## Proteome change in Mycobacterium tuberculosis H37Rv after 6 hours of nitric oxide donor DETA/NO

To model the nitrosative stress that host macrophages impose, H37Rv cultures in 7H9 broth were exposed to a sub-lethal dose of DETA/NO, a compound that releases nitric oxide slowly. After 6 hours they were compared with untreated cultures harvested at the same time, using label-free LC-MS/MS of whole-cell lysates.

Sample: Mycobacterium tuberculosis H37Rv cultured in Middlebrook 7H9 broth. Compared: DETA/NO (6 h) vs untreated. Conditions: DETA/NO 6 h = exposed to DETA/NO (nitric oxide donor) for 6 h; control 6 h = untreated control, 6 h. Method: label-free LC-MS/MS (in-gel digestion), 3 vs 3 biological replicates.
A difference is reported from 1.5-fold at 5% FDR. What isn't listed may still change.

Of 2402 proteins compared, 12 were higher and 5 lower in “DETA/NO 6 h” than in “control 6 h”.

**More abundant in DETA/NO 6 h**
{"Symbol": "Rv3054c", "Protein name": "NADPH-dependent FMN reductase-like domain-containing protein", "Factor": "120x", "Same direction in": "3/3", "q": "2e-05"}
{"Symbol": "Rv1405c", "Protein name": "Uncharacterized protein Rv1405c", "Factor": "13x", "Same direction in": "3/3", "q": 0.0005}
{"Symbol": "Rv1465", "Protein name": "Possible nitrogen fixation related protein", "Factor": "8.8x", "Same direction in": "3/3", "q": 0.01}
{"Symbol": "cadI", "Protein name": "Cadmium-induced protein CadI", "Factor": "8.6x", "Same direction in": "3/3", "q": 0.0005}
{"Symbol": "Rv1687c", "Protein name": "Probable conserved ATP-binding protein ABC transporter", "Factor": "8.5x", "Same direction in": "3/3", "q": 0.03}
{"Symbol": "hsp", "Protein name": "Heat shock protein Hsp (Heat-stress-induced ribosome-binding protein A)", "Factor": "7x", "Same direction in": "3/3", "q": 0.01}
{"Symbol": "Rv0140", "Protein name": "Conserved protein", "Factor": "5.9x", "Same direction in": "3/3", "q": 0.005}
{"Symbol": "Rv1685c", "Protein name": "HTH tetR-type domain-containing protein", "Factor": "5.6x", "Same direction in": "3/3", "q": 0.005}
{"Symbol": "hrp1", "Protein name": "Hypoxic response protein 1", "Factor": "5.2x", "Same direction in": "3/3", "q": 0.01}
{"Symbol": "Rv2525c", "Protein name": "Putative peptidoglycan hydrolase Rv2525c", "Factor": "2.9x", "Same direction in": "3/3", "q": 0.03}
{"Symbol": "Rv1463", "Protein name": "Probable conserved ATP-binding protein ABC transporter", "Factor": "2.6x", "Same direction in": "3/3", "q": 0.02}
{"Symbol": "trxB1", "Protein name": "Thioredoxin", "Factor": "2.6x", "Same direction in": "3/3", "q": 0.03}

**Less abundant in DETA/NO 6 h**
{"Symbol": "fdxC", "Description": "Probable ferredoxin FdxC", "Factor": "16x", "Same direction in": "3/3", "q": 0.0002}
{"Symbol": "nadA", "Description": "Quinolinate synthase", "Factor": "3.1x", "Same direction in": "3/3", "q": 0.01}
{"Symbol": "Rv2954c", "Description": "Methyltransferase type 12 domain-containing protein", "Factor": "2.9x", "Same direction in": "3/3", "q": 0.01}
{"Symbol": "Rv0567", "Description": "Probable methyltransferase/methylase", "Factor": "2.7x", "Same direction in": "3/3", "q": 0.03}
{"Symbol": "cysH", "Description": "Adenosine 5'-phosphosulfate reductase", "Factor": "2.5x", "Same direction in": "3/3", "q": 0.02}

Rv3054c rises most strongly, followed by the putative methyltransferase Rv1405c; the efflux-pump ATPase Rv1687c and its TetR-family regulator Rv1685c also rise. Hrp1, a member of the DosR regulon, which is induced by nitric oxide, and the thioredoxin TrxB1 also increase. Ferredoxin FdxC, an iron–sulfur protein, falls sharply.